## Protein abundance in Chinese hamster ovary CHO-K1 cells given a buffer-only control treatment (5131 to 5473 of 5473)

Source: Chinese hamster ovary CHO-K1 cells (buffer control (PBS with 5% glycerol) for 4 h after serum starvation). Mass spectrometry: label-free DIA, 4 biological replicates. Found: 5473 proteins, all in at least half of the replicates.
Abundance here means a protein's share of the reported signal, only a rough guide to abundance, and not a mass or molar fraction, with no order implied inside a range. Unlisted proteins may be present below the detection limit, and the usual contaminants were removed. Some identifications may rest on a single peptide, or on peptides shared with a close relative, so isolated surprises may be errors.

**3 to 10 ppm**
gene	description
Ankib1	RBR-type E3 ubiquitin transferase
Arl14ep	ARL14 effector protein
B4GALT3	Beta-1,4-galactosyltransferase 3
Ccdc80	Coiled-coil domain-containing protein 80
Chmp1a	Charged multivesicular body protein 1A
Cib1	Calcium and integrin-binding protein 1
Dhx40	RNA helicase
Dlgap4	DLG associated protein 4
Ecm1	Extracellular matrix protein 1
Elmo1	Engulfment and cell motility 1
Enpp1	Ectonucleotide pyrophosphatase/phosphodiesterase 1
Eola1	Protein EOLA1 isoform X2
Fam193a	Protein FAM193A isoform X1
Fastkd3	FAST kinase domain-containing protein 3
Fitm2	Fat storage-inducing transmembrane protein 2
Foxred1	FAD-dependent oxidoreductase domain-containing protein 1
G6pc3	Glucose-6-phosphatase
Gabpb2	GA repeat binding protein, beta 2
Gas2	Growth arrest specific 2
Gmip	GEM-interacting protein
Gsdmd	Gasdermin-D
Gtf2h1	General transcription factor II H, polypeptide 1
H671_1g2871	alpha-amylase
H671_3g9252	NEDD4-binding protein 1
H671_4g11597	Cyclin-dependent kinase 2-associated protein 1
Hck	Tyrosine-protein kinase
Hsdl1	Inactive hydroxysteroid dehydrogenase-like protein 1
I79_000109	SET and MYND domain-containing protein 2
I79_000240	Protein BANP
I79_000254	Forkhead box protein F1
I79_000281	Malonyl-CoA decarboxylase, mitochondrial
I79_000357	UDP-D-xylose:beta-D-glucoside alpha-1,3-D-xylosyltransferase
I79_000401	Integral membrane protein GPR180
I79_000615	Uncharacterized protein DKFZp762I1415
I79_000679	mRNA guanylyltransferase
I79_001281	Transcription factor Sp3
I79_001471	Protein RFT1 homolog
I79_001480	Porimin
I79_001653	ER lumen protein-retaining receptor
I79_001691	Eukaryotic translation initiation factor 3 subunit B
I79_001706	TOM1-like protein 2
I79_001744	Nuclear receptor corepressor 1
I79_001801	Optineurin
I79_001853	250 kDa substrate of Akt
I79_002230	Serine/threonine-protein phosphatase 4 regulatory subunit 1
I79_002466	Sterile alpha motif domain-containing protein 9-like
I79_002537	DNA (Cytosine-5)-methyltransferase 3A
I79_003212	G-protein coupled receptor 39
I79_003595	Tyrosine-protein kinase-protein kinase SgK269
I79_003721	DNA helicase
I79_003821	Kinase
I79_003853	Galectin
I79_004248	Putative E3 ubiquitin-protein ligase KIAA0614
I79_004744	small monomeric GTPase
I79_004955	Nuclear ubiquitous casein and cyclin-dependent kinases substrate
I79_005169	Solute carrier family 35 member E1
I79_005299	Calpain-10
I79_005743	Synaptotagmin-like protein 4
I79_006293	TBC1 domain family member 2A
I79_006301	receptor protein serine/threonine kinase
I79_006588	WD repeat-containing protein 51A
I79_006680	Palmitoyltransferase
I79_006851	Cilia- and flagella-associated protein 410
I79_006885	Polyhomeotic-like protein 2
I79_007029	Band 4.1-like protein 4B
I79_007056	Putative JmjC domain-containing histone demethylation protein 2C
I79_007230	Ras GTPase-activating protein SynGAP
I79_007232	Quinone oxidoreductase-like protein 2
I79_007389	Uncharacterized protein C18orf25
I79_007682	Hexosyltransferase
I79_007795	UPF0614 protein C14orf102-like
I79_007853	Transmembrane protein C20orf108-like
I79_008097	Uncharacterized protein KIAA0947
I79_008132	E1A-binding protein p400
I79_008165	Signal-transducing adaptor protein 2
I79_008219	Adenylate kinase isoenzyme 1
I79_008464	High mobility group protein B2
I79_008560	Cell division cycle protein 27 homolog
I79_008753	Protein SSXT
I79_009009	Oxidation resistance protein 1
I79_009065	Kelch-like protein 22
I79_009406	Putative ribonuclease ZC3H12C
I79_009632	GON-4-like protein
I79_009953	Transcription factor Jun
I79_010623	Leucine-rich repeat-containing protein 1
I79_010677	Origin recognition complex subunit 3
I79_010796	Vang-like protein
I79_010802	Suppressor of IKBKE 1
I79_011119	Pre-B-cell leukemia transcription factor 1
I79_011168	AN1-type zinc finger protein 3
I79_011196	Lipopolysaccharide-responsive and beige-like anchor protein
I79_011687	Sorting nexin-21
I79_011725	Serine/threonine-protein phosphatase 2A 65 kDa regulatory subunit A alpha isoform
I79_011800	Rho GTPase-activating protein SYDE1
I79_012179	PHD finger protein 3
I79_012396	RAC-beta serine/threonine-protein kinase
I79_012804	Sodium/potassium-transporting ATPase subunit alpha
I79_013259	PHD finger protein 14
I79_013487	PAB-dependent poly(A)-specific ribonuclease subunit 2
I79_013709	Death domain-containing protein CRADD
I79_013998	Atlastin-2
I79_014319	Condensin-2 complex subunit G2
I79_014683	Protein EMSY
I79_014690	Rho-guanine nucleotide exchange factor
I79_014765	Methionyl-tRNA formyltransferase, mitochondrial
I79_015399	Zinc fingers and homeoboxes protein 3
I79_015989	WW domain-containing transcription regulator protein 1
I79_016103	Serine/threonine-protein phosphatase 6 regulatory subunit 1
I79_016170	CDK5 regulatory subunit-associated protein 2
I79_016283	Pleckstrin-likey-like domain family B member 3
I79_016462	Protein BAT5
I79_016695	Structure-specific endonuclease subunit SLX4
I79_016795	DIS3-like exonuclease 1
I79_016994	Kelch domain-containing protein 5
I79_017158	Tyrosine-protein phosphatase non-receptor type substrate 1
I79_017372	Fibronectin
I79_017512	Phosphodiesterase
I79_017572	Target of rapamycin complex 2 subunit MAPKAP1
I79_018096	Transforming acidic coiled-coil-containing protein 2
I79_018144	GTPase-activating RapGAP domain-like 1
I79_018196	Arf-GAP with coiled-coil, ANK repeat and PH domain-containing protein
I79_018336	Pleiotropic regulator 1
I79_018493	Ran-binding protein 6
I79_018726	Zinc finger CCCH domain-containing protein 3
I79_018783	WAS/WASL-interacting protein family member 2
I79_019429	Contactin-1
I79_019459	Solute carrier family 25 member 33
I79_019494	Mediator of RNA polymerase II transcription subunit 12
I79_019684	TBC1 domain family member 22A
I79_020159	L-2-hydroxyglutarate dehydrogenase, mitochondrial
I79_020833	Rho-related GTP-binding protein RhoE
I79_020856	Coiled-coil domain-containing protein 71
I79_021014	Golgin subfamily A member 2
I79_021149	Mitoferrin-2
I79_021207	Bromodomain-containing protein 1
I79_021556	C-type lectin domain family 2 member D11
I79_021685	PDZ domain-containing protein 7
I79_021700	Insulin receptor substrate 1
I79_021736	Rho GTPase-activating protein 6
I79_021809	Uncharacterized protein
I79_021826	Ninein
I79_021828	CCN family member 1
I79_022500	Zinc finger CCHC-type and RNA-binding motif-containing protein 1
I79_022562	Tripeptidyl-peptidase 2
I79_022586	Bromodomain and WD repeat-containing protein 3
I79_022944	Stress-activated protein kinase JNK
I79_023222	Proline-rich protein 12
I79_023280	Glucoside xylosyltransferase 1
I79_023288	Sec1 family domain-containing protein 2
I79_023475	Serine/threonine-protein phosphatase 2B catalytic subunit alpha isoform
I79_023548	Centrin-2
I79_023968	HEAT repeat-containing protein 5A
I79_024089	Lysophosphatidylcholine acyltransferase 1
I79_024283	Protein prune-like 2
I79_024345	Serine/threonine-protein kinase SMG1
I79_024775	Calsyntenin-1
I79_024932	Dynactin subunit 5
I79_025102	inositol-1,4-bisphosphate 1-phosphatase
I79_025784	palmitoyl-protein hydrolase
Ift20	Intraflagellar transport protein 20 homolog isoform X2
Ilvbl	2-hydroxyacyl-CoA lyase 2
Irak4	Interleukin-1 receptor-associated kinase 4
Kansl2	KAT8 regulatory NSL complex subunit 2
Kif16b	Kinesin family member 16B
Kyat1	Kynurenine--oxoglutarate transaminase 1
Lcor	Ligand-dependent corepressor isoform X3
LIAS	Lipoyl synthase, mitochondrial
LOC100750844	Dehydrogenase/reductase SDR family member 6
LOC100753320	FRA10A associated CGG repeat 1
LOC100760537	Cytochrome b5 reductase 4
Lrrc42	Leucine-rich repeat-containing protein 42
Med15	Mediator of RNA polymerase II transcription subunit 15
Metap1d	Methionine aminopeptidase
Mettl4	Methyltransferase 4, N6-adenosine
Mtfr1l	Mitochondrial fission regulator
Nthl1	Endonuclease III-like protein 1
Nudt12	NAD-capped RNA hydrolase NUDT12
Pja1	E3 ubiquitin-protein ligase Praja-1 isoform X1
Prdm15	PR domain zinc finger protein 15
Rcbtb2	RCC1 and BTB domain-containing protein 2
Rspry1	RING finger and SPRY domain-containing protein 1
Sema3e	Sema domain, immunoglobulin domain (Ig), short basic domain, secreted, (semaphorin) 3E
Sgo2	Shugoshin 2
St7	Suppression of tumorigenicity 7
Steap1	Metalloreductase STEAP1
Tada1	Transcriptional adapter 1
Tbc1d24	TBC1 domain family member 24
Zbtb1	Zinc finger and BTB domain-containing protein 1

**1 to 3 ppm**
gene	protein name
Alg3	Dol-P-Man:Man(5)GlcNAc(2)-PP-Dol alpha-1,3-mannosyltransferase
Arfrp1	ADP-ribosylation factor-related protein 1
Bnip3l	BCL2/adenovirus E1B 19 kDa protein-interacting protein 3-like
C4H15orf61	RIKEN cDNA 2300009A05 gene
Cflar	CASP8 and FADD-like apoptosis regulator
Cinp	Cyclin-dependent kinase 2-interacting protein
COX3	Cytochrome c oxidase subunit 3
Desi1	palmitoyl-protein hydrolase
Errfi1	ERBB receptor feedback inhibitor 1
Fam160a2	FHF complex subunit HOOK-interacting protein 1B
Frs2	Fibroblast growth factor receptor substrate 2
Gli3	GLI-Kruppel family member GLI3
Gramd4	GRAM domain-containing protein 4
H671_3g10204	Zinc finger protein 771
I79_000300	Plexin-A1
I79_000611	Protein phosphatase inhibitor 2
I79_000654	Mucin-13
I79_000715	glyceraldehyde-3-phosphate dehydrogenase (phosphorylating)
I79_001686	Protein tweety homolog
I79_001693	Oxidized purine nucleoside triphosphate hydrolase
I79_002038	tRNA (uracil-O(2)-)-methyltransferase
I79_002159	DNA repair endonuclease XPF
I79_002229	Serine/threonine-protein phosphatase 4 regulatory subunit 1
I79_002802	Beta-enolase
I79_002807	Rab GTPase-binding effector protein 1
I79_002829	Zinc finger protein 654
I79_003323	Glutamate-rich protein 1
I79_004626	Dynein light chain
I79_004814	Uncharacterized protein
I79_005067	MAU2 chromatid cohesion factor homolog
I79_005481	60S ribosomal protein L32
I79_005534	Phospholipid-transporting ATPase
I79_005982	Synaptonemal complex protein 3
I79_006627	Interferon-related developmental regulator 2
I79_006703	Acyl-protein thioesterase 1
I79_007111	Polypeptide N-acetylgalactosaminyltransferase 1
I79_007935	C-jun-amino-terminal kinase-interacting protein 3
I79_008069	Protein S100-A14
I79_008514	Poly [ADP-ribose] polymerase 4
I79_008921	GPI ethanolamine phosphate transferase 2
I79_009115	Phosphatidylinositol-4,5-bisphosphate 3-kinase catalytic subunit beta isoform
I79_009532	Glycosyltransferase 25 family member 2
I79_009733	Ras-related protein Rab-19
I79_009795	Mitogen-activated protein kinase kinase kinase 4
I79_010180	Fibrous sheath-interacting protein 2
I79_010190	Plakophilin-4
I79_010198	40S ribosomal protein S5
I79_010334	2'-5' oligoadenylate synthase
I79_011335	Protein arginine N-methyltransferase 7
I79_011413	Glutathione S-transferase kappa 1
I79_011516	BTB/POZ domain-containing protein 9
I79_011807	Bromodomain-containing protein 4
I79_011996	RAPGEF2
I79_012230	Plexin-A4
I79_012618	Exportin-6
I79_012888	E3 ubiquitin-protein ligase KCMF1
I79_013116	Carboxyl-terminal PDZ ligand of neuronal nitric oxide synthase protein
I79_013480	glutaminase
I79_013712	Suppressor of cytokine signaling 2
I79_014100	Gamma-tubulin complex component
I79_014292	Mothers against decapentaplegic-like 4
I79_014880	RNA-binding protein 41
I79_015346	Tonsoku-like protein
I79_015546	[Pyruvate dehydrogenase [acetyl-transferring]]-phosphatase 1, mitochondrial
I79_016168	Protein-associating with the carboxyl-terminal domain of ezrin
I79_016851	NHS-like protein 2
I79_018377	Leukosialin
I79_018669	Zinc finger protein 516
I79_018921	60S ribosomal protein L21
I79_018978	Transferrin receptor protein 2
I79_019618	Dehydrogenase/reductase SDR family member 13
I79_020249	Polyprenal reductase
I79_020333	Mediator of RNA polymerase II transcription subunit 22
I79_020354	Helicase SRCAP
I79_020566	Doublecortin domain-containing protein 2
I79_020641	Albumin
I79_020821	Transcription initiation factor TFIID subunit 5
I79_020844	Reversion-inducing cysteine-rich protein with Kazal motifs
I79_021204	Mannosyltransferase
I79_022531	MAM domain-containing protein 2
I79_022663	Ubiquitin-associated and SH3 domain-containing protein B
I79_022751	Coiled-coil domain-containing protein 147
I79_023244	DNA 3'-5' helicase
I79_023360	BTB/POZ domain-containing protein KCTD17
I79_023882	Protein RSM22-like, mitochondrial
I79_023989	Trafficking protein particle complex subunit 6B
I79_023998	Guanine nucleotide exchange factor VAV2
I79_024143	LisH domain-containing protein ARMC9
I79_024464	selenide, water dikinase
I79_024590	Neuronal calcium sensor 1
I79_025239	UPF0690 protein C1orf52-like
I79_025266	Inositol 1,4,5-triphosphate receptor-interacting protein-like 2
I79_025277	Anoctamin
I79_025399	alpha-1,2-Mannosidase
I79_025697	Intraflagellar transport protein 80-like
I79_026060	Squalene monooxygenase
Id1	DNA-binding protein inhibitor ID-1
Itfg2	Integrin alpha FG-GAP repeat containing 2
Lacc1	Laccase domain containing 1
LOC100759921	Transcription factor BTF3
LOC100769283	Large ribosomal subunit protein eL37
LOC103162614	Guanine nucleotide-binding protein subunit gamma
Mastl	Serine/threonine-protein kinase greatwall
Nckipsd	NCK-interacting protein with SH3 domain
Nudt18	8-oxo-dGDP phosphatase NUDT18
Parp14	Poly [ADP-ribose] polymerase
Pdss2	Decaprenyl-diphosphate synthase subunit 2
Psmb9	Proteasome subunit beta
Romo1	Reactive oxygen species modulator 1
Senp8	Sentrin-specific protease 8
Sesn2	Sestrin-2
Slc25a39	Mitochondrial glutathione transporter SLC25A39
Slc31a2	Copper transport protein
Slc41a3	Solute carrier family 41 member
Ss18l2	SS18, nBAF chromatin remodeling complex subunit like 2
Tceanc2	Transcription elongation factor A (SII) N-terminal and central domain containing 2
Yipf6	Protein YIPF
Zc3h8	Zinc finger CCCH domain-containing protein 8

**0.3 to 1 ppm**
gene	protein
Agxt	Alanine--glyoxylate aminotransferase
Atp5mc3	ATP synthase lipid-binding protein
Elovl1	Elongation of very long chain fatty acids protein 1
H671_4g11780	Protein EURL-like
I79_000226	Protein FAM38A
I79_002030	Regulator of G-protein signaling 12
I79_003246	Protein asteroid-like 1
I79_006576	Ninjurin-2
I79_008102	DNA polymerase sigma
I79_008130	non-specific serine/threonine protein kinase
I79_009556	TSC22 domain family protein 2
I79_009991	ADP-ribosylation factor 1
I79_010343	Glycolipid transfer protein
I79_010866	Ubiquitin carboxyl-terminal hydrolase MINDY
I79_011280	Coiled-coil domain-containing protein 51
I79_013735	Solute carrier family 13 member 5
I79_014261	Cytoplasmic polyadenylation element-binding protein 2
I79_014668	cAMP-dependent protein kinase type I-beta regulatory subunit
I79_015814	Inositol 1,4,5-trisphosphate receptor
I79_018037	RNA polymerase I-specific transcription initiation factor RRN3
I79_018266	60S ribosomal protein L26
I79_019652	Ras GTPase-activating protein 3
I79_020100	C2 domain-containing protein 2-like
I79_021105	Uncharacterized protein
I79_022199	Hamartin
I79_024431	GST C-terminal domain-containing protein
Ndufa7	NADH dehydrogenase [ubiquinone] 1 alpha subcomplex subunit 7
Panx1	Pannexin
Skp2	S-phase kinase-associated protein 2
Zdhhc17	Palmitoyltransferase
Zfpl1	Zinc finger protein-like 1

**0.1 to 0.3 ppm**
gene	description
I79_004820	Ubiquitin-conjugating enzyme E2 T
I79_015528	Envelope glycoprotein
Leprot	Leptin receptor gene-related protein
LOC100758637	14-3-3 protein theta
Mrps12	Small ribosomal subunit protein uS12m

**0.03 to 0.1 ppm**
gene	description
I79_002249	Transcription factor E2F3